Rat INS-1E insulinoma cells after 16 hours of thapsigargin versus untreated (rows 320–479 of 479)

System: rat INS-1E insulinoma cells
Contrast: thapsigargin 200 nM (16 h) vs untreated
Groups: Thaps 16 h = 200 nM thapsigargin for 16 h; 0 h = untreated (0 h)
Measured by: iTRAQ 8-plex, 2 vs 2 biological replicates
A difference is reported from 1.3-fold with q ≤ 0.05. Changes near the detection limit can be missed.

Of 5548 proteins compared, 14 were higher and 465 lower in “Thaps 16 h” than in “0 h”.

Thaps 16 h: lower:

| gene name | fold change | replicates agreeing |
| --- | --- | --- |
| Cdkn1b | 1.5-fold | 2/2 |
| Diras2 | 1.5-fold | 2/2 |
| Ankrd11 | 1.5-fold | 2/2 |
| Tceal1 | 1.5-fold | 2/2 |
| Trim27 | 1.5-fold | 2/2 |
| Neurl4 | 1.5-fold | 2/2 |
| Mex3a | 1.5-fold | 2/2 |
| Cdk1 | 1.5-fold | 2/2 |
| Icoslg | 1.5-fold | 2/2 |
| Klhl11 | 1.5-fold | 2/2 |
| Yaf2 | 1.5-fold | 2/2 |
| Fam171a1 | 1.5-fold | 2/2 |
| Bub1 | 1.5-fold | 2/2 |
| Cep57 | 1.5-fold | 2/2 |
| Fem1a | 1.5-fold | 2/2 |
| Dnajb6 | 1.5-fold | 2/2 |
| Igf2 | 1.5-fold | 2/2 |
| Dnajc16 | 1.5-fold | 2/2 |
| Brf1 | 1.5-fold | 2/2 |
| Larp4 | 1.5-fold | 2/2 |
| Actr6 | 1.5-fold | 2/2 |
| Abt1 | 1.5-fold | 2/2 |
| Pcna | 1.5-fold | 2/2 |
| Nherf1 | 1.5-fold | 2/2 |
| Dhx8 | 1.5-fold | 2/2 |
| Nudt13 | 1.5-fold | 2/2 |
| Map6 | 1.5-fold | 2/2 |
| Podxl2 | 1.5-fold | 2/2 |
| Tm7sf2 | 1.5-fold | 2/2 |
| Trpc4 | 1.5-fold | 2/2 |
| Ccdc97 | 1.5-fold | 2/2 |
| Sh2d5 | 1.5-fold | 2/2 |
| Ypel5 | 1.5-fold | 2/2 |
| Entpd4 | 1.5-fold | 2/2 |
| Chrd | 1.5-fold | 2/2 |
| Slc6a17 | 1.5-fold | 2/2 |
| Mterf3 | 1.5-fold | 2/2 |
| Vhl | 1.5-fold | 2/2 |
| Rph3al | 1.5-fold | 2/2 |
| Rapgef2 | 1.5-fold | 2/2 |
| Jup | 1.5-fold | 2/2 |
| Prnp | 1.5-fold | 2/2 |
| Snap25 | 1.5-fold | 2/2 |
| Mink1 | 1.5-fold | 2/2 |
| M0R5H9 | 1.5-fold | 2/2 |
| Idi1 | 1.5-fold | 2/2 |
| Cnpy4 | 1.5-fold | 2/2 |
| Pam | 1.5-fold | 2/2 |
| Tenm3 | 1.5-fold | 2/2 |
| Lsm11 | 1.5-fold | 2/2 |
| RGD1564541 | 1.5-fold | 2/2 |
| Stt3b | 1.5-fold | 2/2 |
| Ikbip | 1.5-fold | 2/2 |
| Hsd17b7 | 1.5-fold | 2/2 |
| Cep290 | 1.5-fold | 2/2 |
| Traf7 | 1.5-fold | 2/2 |
| Kcnj11 | 1.5-fold | 2/2 |
| Col6a2 | 1.5-fold | 2/2 |
| Kdm5b | 1.5-fold | 2/2 |
| Lats1 | 1.5-fold | 2/2 |
| Pank1 | 1.5-fold | 2/2 |
| Chpf2 | 1.5-fold | 2/2 |
| Dcaf15 | 1.4-fold | 2/2 |
| Tpx2 | 1.4-fold | 2/2 |
| Bfar | 1.4-fold | 2/2 |
| Txndc9 | 1.4-fold | 2/2 |
| Drg1 | 1.4-fold | 2/2 |
| Bcar1 | 1.4-fold | 2/2 |
| Dsc2 | 1.4-fold | 2/2 |
| Plekha8 | 1.4-fold | 2/2 |
| Endog | 1.4-fold | 2/2 |
| Dcaf7 | 1.4-fold | 2/2 |
| Wif1 | 1.4-fold | 2/2 |
| Cst3 | 1.4-fold | 2/2 |
| Nucb1 | 1.4-fold | 2/2 |
| Plod3 | 1.4-fold | 2/2 |
| Chd6 | 1.4-fold | 2/2 |
| Trpm2 | 1.4-fold | 2/2 |
| Lzts2 | 1.4-fold | 2/2 |
| LOC685203 | 1.4-fold | 2/2 |
| Rundc3a | 1.4-fold | 2/2 |
| Ptp4a1 | 1.4-fold | 2/2 |
| Ddx49 | 1.4-fold | 2/2 |
| Mbip | 1.4-fold | 2/2 |
| Gpr158 | 1.4-fold | 2/2 |
| Zfp593 | 1.4-fold | 2/2 |
| Ociad1 | 1.4-fold | 2/2 |
| Rnf216 | 1.4-fold | 2/2 |
| Eif4enif1 | 1.4-fold | 2/2 |
| Birc5 | 1.4-fold | 2/2 |
| Nlk | 1.4-fold | 2/2 |
| RGD1311783 | 1.4-fold | 2/2 |
| Fgd6 | 1.4-fold | 2/2 |
| Fbxo18 | 1.4-fold | 2/2 |
| Phf8 | 1.4-fold | 2/2 |
| Pkn1 | 1.4-fold | 2/2 |
| Gopc | 1.4-fold | 2/2 |
| Llgl1 | 1.4-fold | 2/2 |
| Lpl | 1.4-fold | 2/2 |
| Ubr3 | 1.4-fold | 2/2 |
| Phldb1 | 1.4-fold | 2/2 |
| RGD1305045 | 1.4-fold | 2/2 |
| Timeless | 1.4-fold | 2/2 |
| Kansl1 | 1.4-fold | 2/2 |
| Depdc5 | 1.4-fold | 2/2 |
| Arhgap32 | 1.4-fold | 2/2 |
| Cst6 | 1.4-fold | 2/2 |
| Tmem41a | 1.4-fold | 2/2 |
| Slc12a5 | 1.4-fold | 2/2 |
| Raph1 | 1.4-fold | 2/2 |
| Habp4 | 1.4-fold | 2/2 |
| Npnt | 1.4-fold | 2/2 |
| Leng1 | 1.4-fold | 2/2 |
| Bbx | 1.4-fold | 2/2 |
| Arhgap33 | 1.4-fold | 2/2 |
| Csrp2bp | 1.4-fold | 2/2 |
| Sdcbp | 1.4-fold | 2/2 |
| Fam193a | 1.4-fold | 2/2 |
| Rsrc1 | 1.4-fold | 2/2 |
| Usp22 | 1.4-fold | 2/2 |
| Cchcr1 | 1.4-fold | 2/2 |
| Rbm5 | 1.4-fold | 2/2 |
| Gch1 | 1.4-fold | 2/2 |
| Pex5l | 1.4-fold | 2/2 |
| Plod1 | 1.4-fold | 2/2 |
| Sorcs2 | 1.4-fold | 2/2 |
| Elmo2 | 1.4-fold | 2/2 |
| Lppr4 | 1.4-fold | 2/2 |
| Gprc5c | 1.4-fold | 2/2 |
| Gnas | 1.4-fold | 2/2 |
| Ezh2 | 1.4-fold | 2/2 |
| Hectd1 | 1.4-fold | 2/2 |
| Abca5 | 1.4-fold | 2/2 |
| Sipa1l3 | 1.4-fold | 2/2 |
| Gnl3l | 1.4-fold | 2/2 |
| Zfp609 | 1.4-fold | 2/2 |
| Ezh1 | 1.4-fold | 2/2 |
| Cdh4 | 1.4-fold | 2/2 |
| Pacsin3 | 1.4-fold | 2/2 |
| Scn3a | 1.4-fold | 2/2 |
| Abcc5 | 1.4-fold | 2/2 |
| Ddx56 | 1.4-fold | 2/2 |
| Aen | 1.4-fold | 2/2 |
| Nol7 | 1.4-fold | 2/2 |
| Armc9 | 1.4-fold | 2/2 |
| Ttc3 | 1.3-fold | 2/2 |
| Rbbp4 | 1.3-fold | 2/2 |
| Cacnb3 | 1.3-fold | 2/2 |
| Calu | 1.3-fold | 2/2 |
| Crebbp | 1.3-fold | 2/2 |
| Kdm2a | 1.3-fold | 2/2 |
| Mul1 | 1.3-fold | 2/2 |
| Zyg11b | 1.3-fold | 2/2 |
| Lrsam1 | 1.3-fold | 2/2 |
| Stk25 | 1.3-fold | 2/2 |
| Rab11fip5 | 1.3-fold | 2/2 |
| Sil1 | 1.3-fold | 2/2 |
| Isl1 | 1.3-fold | 2/2 |
| Jak1 | 1.3-fold | 2/2 |
| Stub1 | 1.3-fold | 2/2 |